## Homo sapiens Methyl-CpG-binding domain protein 3 (MBD3) (entries 1 to 200 of 601)

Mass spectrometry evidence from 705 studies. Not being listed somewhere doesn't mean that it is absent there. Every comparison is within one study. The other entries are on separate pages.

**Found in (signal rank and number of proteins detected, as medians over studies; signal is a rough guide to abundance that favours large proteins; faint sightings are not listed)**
* SEM cells: no. 600 of 8100 (1 study)
* Mast97 cells: no. 890 of 8700 (1 study)
* KCNR cells: no. 900 of 8700 (1 study)
* MAST109 cells: no. 930 of 8700 (1 study)
* HEK293T cells (Homo sapiens with Severe acute respiratory syndrome coronavirus 2): no. 740 of 5200 (1 study)
* hESC-derived organoids: no. 950 of 7200 (1 study)
* neural progenitor cells: no. 1100 of 7300 (3 studies, 980 to 2600)
* PeTa cells: no. 780 of 3700 (1 study)
* T-ALL cells: no. 1000 of 4800 (2 studies, 870 to 1100)
* MOLT-4 cells: no. 1200 of 5600 (2 studies, 970 to 1300)
* RC-K8 cells: no. 1500 of 7800 (1 study)
* telencephalic organoids: no. 1300 of 5900 (1 study)
* WaGa cells (Homo sapiens with Merkel cell polyomavirus): no. 1100 of 4200 (1 study)
* Ishikawa cells: no. 1500 of 6800 (1 study)
* cancer cell lines: no. 1500 of 6900 (2 studies, 1100 to 1800)
* embryonic stem cells: no. 1500 of 7100 (6 studies, 1100 to 1900)
* Flp-In T-REx 293 cells: no. 1700 of 8300 (1 study)
* neurons: no. 1500 of 5800 (1 study)
* double-positive cells: no. 1500 of 5800 (1 study)
* HEK293 Flp-In cells: no. 1800 of 8400 (1 study)
* saliva: no. 640 of 1000 (1 study)
* HMC3 cells: no. 1800 of 8100 (2 studies, 1600 to 1900)
* MD55A3 cells: no. 1700 of 7700 (1 study)
* SK-MEL-147 cells: no. 1800 of 8000 (1 study)
* tonsil: no. 1400 of 5000 (1 study)
* HEK293A cells: no. 1300 of 4400 (1 study)
* Expi293F cells: no. 1200 of 3400 (1 study)
* CHME3 cells: no. 1200 of 3800 (1 study)
* cortical plate: no. 1000 of 2600 (1 study)
* NCI-H1975 cells: no. 1800 of 7900 (1 study)
* neuroblastoma cells: no. 1300 of 3800 (1 study)
* MDA-MB-436 cells: no. 820 of 1600 (1 study)
* SaOS-2 cells: no. 1700 of 7000 (1 study)
* HL-60 cells: no. 1500 of 5500 (4 studies, 1100 to 2200)
* stem cell-derived islets: no. 1400 of 4700 (1 study)
* Flp-In 293 cells: no. 1800 of 7700 (1 study)
* 293T cells (Homo sapiens with Severe acute respiratory syndrome coronavirus 2): no. 1800 of 7600 (1 study)
* Jurkat cells: no. 1700 of 6500 (15 studies, middle half 1300 to 2400)
* BeWo b30 cells: no. 1400 of 4000 (1 study)
* QBI-293 cells: no. 1800 of 7000 (1 study)
* osteosarcoma cells: no. 1800 of 7100 (1 study)
* induced pluripotent stem cells: no. 1800 of 7300 (18 studies, middle half 1500 to 2200)
* Huh7 cells (Homo sapiens with SARS coronavirus): no. 1700 of 6500 (1 study)
* ventricular zone: no. 1100 of 2600 (1 study)
* H9 embryonic stem cells: no. 1500 of 4600 (1 study)
* SK-N-BE(2) cells (Homo sapiens with Human alphaherpesvirus 3): no. 1700 of 5600 (1 study)
* KM12L4a cells: no. 1700 of 5600 (1 study)
* 293T cells: no. 1700 of 5400 (2 studies, 1400 to 1900)
* SW620 cells: no. 1800 of 6700 (4 studies, 1200 to 3400)
* RH36 cells: no. 1500 of 4300 (1 study)
* BLM cells: no. 2000 of 7700 (1 study)
* HEK293T cells: no. 1800 of 5700 (37 studies, middle half 1400 to 2100)
* EOL-1 cells: no. 1800 of 5900 (1 study)
* RS4;11 cells: no. 1800 of 5800 (1 study)
* SH-SY5Y cells: no. 2100 of 7500 (12 studies, middle half 2000 to 2500)
* HAP1 cells: no. 2000 of 7100 (11 studies, middle half 1800 to 2100)
* iPSC-derived cardiomyocytes: no. 1900 of 6200 (5 studies, 660 to 4000)
* SK-N-BE(2)-C cells: no. 1700 of 4700 (1 study)
* Kasumi-1 cells: no. 1700 of 5000 (2 studies, 1600 to 1800)
* OCI-AML3 cells: no. 1700 of 5100 (2 studies, 1400 to 2100)
* pluripotent stem cells: no. 1800 of 5600 (1 study)
* HLE-B3 cells: no. 1700 of 4600 (1 study)
* mobilized peripheral blood CD34+ cells: no. 2200 of 8300 (1 study)
* iPSC-derived cardiac cells: no. 2000 of 6800 (1 study)
* iPSC-derived dopaminergic neurons: no. 2300 of 8800 (1 study)
* BT-549 cells: no. 2100 of 7000 (3 studies, 2000 to 3000)
* PSN1 cells: no. 2300 of 8900 (1 study)
* SK-BR-3 cells: no. 1900 of 5600 (3 studies, 1500 to 2500)
* medulloblastoma: no. 2200 of 7700 (2 studies, 1500 to 2900)
* iPSC-derived cardiomyocyte differentiation culture: no. 1700 of 4400 (1 study)
* OCI-AML5 cells: no. 1900 of 5900 (1 study)
* MO3.13 cells: no. 1400 of 3100 (1 study)
* iPSC-derived neuronal cells: no. 2200 of 7600 (1 study)
* KG-1a cells: no. 2000 of 6000 (1 study)
* TEX cells: no. 2100 of 6800 (1 study)
* diffuse intrinsic pontine glioma cells: no. 1300 of 2600 (1 study)
* ABC-1 cells: no. 1500 of 3300 (1 study)
* cerebral organoids: no. 1800 of 5100 (8 studies, middle half 1600 to 2400)
* K562 cells: no. 2000 of 6100 (19 studies, middle half 1500 to 2600)
* Huh7 cells (Homo sapiens with Severe acute respiratory syndrome coronavirus 2): no. 2000 of 5900 (2 studies, 1900 to 2100)
* MKL-1 cells (Homo sapiens with Merkel cell polyomavirus): no. 1600 of 3900 (1 study)
* U1 cells (Homo sapiens with Human immunodeficiency virus 1): no. 2100 of 6400 (1 study)
* T-REx-293 cells: no. 2200 of 7100 (2 studies, 2100 to 2400)
* leukemic stem/progenitor cells: no. 2300 of 7800 (1 study)
* H460 cells: no. 1800 of 4800 (2 studies, 1600 to 2100)
* HSC-6 cells: no. 1500 of 3200 (1 study)
* LPS141 cells: no. 2200 of 6600 (1 study)
* U937 cells: no. 2000 of 5800 (5 studies, 520 to 2100)
* KG-1 cells: no. 2100 of 6000 (1 study)
* teratoma: no. 1600 of 3400 (1 study)
* SF188 cells: no. 1400 of 2800 (1 study)
* ACH-3P cells: no. 1400 of 2600 (1 study)
* embryoid bodies: no. 2300 of 7200 (1 study)
* SK-N-BE(2) cells: no. 2200 of 6600 (2 studies, 1700 to 2700)
* MOLM-13 cells: no. 2100 of 5800 (3 studies, 1100 to 3500)
* HCT-15 cells: no. 2100 of 5900 (2 studies, 780 to 3400)
* PL-21 cells: no. 2100 of 5700 (1 study)
* GP2d cells: no. 2100 of 6200 (1 study)
* THP-1 cells: no. 2100 of 5900 (12 studies, middle half 1600 to 2400)
* prostate tumor orthograft (Homo sapiens with Mus musculus): no. 1500 of 3000 (1 study)
* NT2-D1 cells: no. 1900 of 4800 (1 study)
* glioma stem cells: no. 2500 of 8500 (2 studies, 1900 to 3200)
* Mono-Mac-6 cells: no. 2100 of 6000 (1 study)
* Huh7 cells: no. 2400 of 7500 (8 studies, middle half 2200 to 2600)
* BE(2)-C cells: no. 2000 of 5400 (2 studies, 1900 to 2100)
* MM6 cells: no. 2100 of 5900 (1 study)
* RKO cells: no. 2300 of 7000 (5 studies, 1900 to 3600)
* VL-17A cells: no. 2200 of 6100 (1 study)
* pluripotent stem cell-derived neurons: no. 1800 of 4100 (1 study)
* MCF-7 cells: no. 2300 of 6400 (21 studies, middle half 2000 to 2700)
* neural stem cell spheroids: no. 1400 of 2600 (1 study)
* iPS cells: no. 1700 of 3800 (4 studies, 1000 to 2900)
* TIG-3 cells: no. 2300 of 6700 (1 study)
* kidney organoids: no. 1700 of 3500 (1 study)
* trophectoderm-like cells: no. 2600 of 8600 (1 study)
* SK-MEL-239 cells: no. 1900 of 4700 (1 study)
* AC16 cells: no. 2300 of 6500 (2 studies, 2100 to 2500)
* stem cell-derived cerebral organoids: no. 2100 of 5600 (1 study)
* JJN-3 cells: no. 2600 of 8400 (1 study)
* Caco-2 cells (Homo sapiens with Severe acute respiratory syndrome coronavirus 2): no. 2000 of 4900 (3 studies, 1500 to 2800)
* peripheral blood AML blasts: no. 2100 of 5500 (1 study)
* giant cell tumor of bone cells: no. 2400 of 7000 (1 study)
* HEL92.1.7 cells: no. 2200 of 5800 (1 study)
* neural stem cells: no. 2700 of 8400 (2 studies, 1700 to 3600)
* KBM-7 cells: no. 2500 of 7500 (1 study)
* UT-7 cells: no. 2200 of 5900 (1 study)
* RD cells (Homo sapiens with Enterovirus A71): no. 1500 of 2600 (1 study)
* hematopoietic stem cells: no. 1700 of 3500 (1 study)
* HEK293 cells: no. 2400 of 6500 (40 studies, middle half 1600 to 3000)
* A2780 cells: no. 2300 of 6100 (4 studies, 1000 to 2800)
* A431 cells: no. 2600 of 8000 (2 studies, 2500 to 2800)
* JeKo-1 cells: no. 2200 of 5500 (1 study)
* gastric cancer cell lines: no. 2600 of 7500 (1 study)
* HFFF2 cells (Homo sapiens with Human betaherpesvirus 5): no. 2400 of 6800 (1 study)
* MEL202 R625G-DEG cells: no. 2600 of 7900 (1 study)
* NBL-S cells: no. 1800 of 3900 (1 study)
* A375 cells: no. 2300 of 6000 (13 studies, middle half 1800 to 2800)
* MV4-11 cells: no. 2400 of 6700 (5 studies, 1900 to 4500)
* bone marrow stromal stem cells: no. 1800 of 3700 (1 study)
* frontal lobe: no. 1600 of 3000 (1 study)
* RD cells: no. 2700 of 7700 (2 studies, 1700 to 3600)
* A375R cells: no. 2300 of 5600 (1 study)
* Ewing sarcoma xenograft tumors (Homo sapiens with Mus musculus): no. 2300 of 5600 (1 study)
* ChiPS4 cells: no. 1900 of 3900 (1 study)
* SIG-M5 cells: no. 2300 of 5800 (1 study)
* LP-1 cells: no. 2700 of 8100 (1 study)
* HD-MB03 cells: no. 2000 of 4300 (2 studies, 1800 to 2200)
* SET-2 cells: no. 2300 of 5900 (1 study)
* LUHMES cells: no. 2100 of 4700 (2 studies)
* ML-2 cells: no. 2300 of 5800 (1 study)
* Caco-2 cells: no. 2300 of 5700 (4 studies, 1400 to 3800)
* thymus: no. 1700 of 3100 (1 study)
* OPM-2 cells: no. 2800 of 8100 (1 study)
* iPSC-derived astrocytes: no. 2400 of 6000 (2 studies, 2300 to 2500)
* SK-MEL-2 cells: no. 2500 of 6600 (1 study)
* D283 Med cells: no. 3000 of 9600 (1 study)
* H1975 cells: no. 1700 of 3000 (1 study)
* Hs 578T cells: no. 2300 of 5500 (1 study)
* T47D cells: no. 2400 of 5700 (4 studies, 1700 to 3000)
* cortical organoids: no. 2200 of 4900 (3 studies, 1900 to 4000)
* NB4 cells: no. 2200 of 4900 (2 studies, 1800 to 2500)
* OECM-1 cells: no. 2600 of 6700 (1 study)
* Huh7 xenograft tumor (Homo sapiens with Mus musculus): no. 2100 of 4400 (1 study)
* pancreatic cancer cells: no. 2500 of 6300 (3 studies, 390 to 3300)
* NLF cells: no. 1900 of 3600 (1 study)
* Huh7 cells (Homo sapiens with MERS coronavirus): no. 2600 of 6900 (1 study)
* peripheral blood leukemia cells: no. 2400 of 5600 (3 studies, 2300 to 2500)
* BT-20 cells: no. 2900 of 8100 (1 study)
* 1321N1 cells: no. 3300 of 11000 (1 study)
* CD34+ bone marrow cells: no. 2000 of 4100 (1 study)
* SK-MEL-28 cells: no. 2700 of 7000 (2 studies, 1900 to 3400)
* 1BR3-hTERT cells: no. 2700 of 7400 (1 study)
* high-grade glioma: no. 1500 of 2300 (1 study)
* pancreatic cancer cell lines: no. 1900 of 3500 (1 study)
* medulloblastoma tumor: no. 2900 of 8300 (1 study)
* PLB-985 cells: no. 2500 of 5900 (1 study)
* LNCaP AI cells: no. 2700 of 6700 (1 study)
* MDA-MB-231-LM2 cells: no. 2400 of 5600 (1 study)
* iPSC-derived astrocytes (Homo sapiens with JC polyomavirus): no. 2800 of 7600 (1 study)
* MelJuSo cells: no. 2300 of 5000 (2 studies, 2100 to 2500)
* Merkel cell carcinoma xenograft tumor (Homo sapiens with Mus musculus): no. 3400 of 11000 (1 study)
* MIA PaCa-2 cells: no. 2600 of 6100 (9 studies, middle half 2000 to 2900)
* OCI-AML2 cells: no. 2600 of 6100 (1 study)
* U2OS cells: no. 2700 of 6500 (14 studies, middle half 2200 to 3000)
* MDA-MB-231 cells: no. 2400 of 5300 (26 studies, middle half 2200 to 2900)
* breast cell lines: no. 1600 of 2300 (1 study)
* N/TERT-1 keratinocytes: no. 2800 of 6900 (1 study)
* OCI-Ly1 cells: no. 3000 of 7900 (1 study)
* A673 cells: no. 2600 of 5900 (2 studies, 2300 to 2900)
* iPSC-derived retinal pigment epithelium: no. 3000 of 7600 (1 study)
* ME-1 cells: no. 2600 of 5800 (1 study)
* C-28/I2 cells: no. 2100 of 3800 (1 study)
* 2102Ep cells: no. 1900 of 3200 (1 study)
* NCI-H929 cells: no. 3200 of 8500 (1 study)
* NCH82 cells: no. 1700 of 2600 (1 study)
* MUTZ-3 cells: no. 2200 of 4200 (1 study)
* blastocyst: no. 2600 of 5800 (1 study)
* MFM223 and MDA-MB-231 cells: no. 2900 of 6900 (1 study)
* HPB-ALL cells: no. 2000 of 3200 (1 study)
* CD34+ hematopoietic stem/progenitor cells: no. 2900 of 7000 (1 study)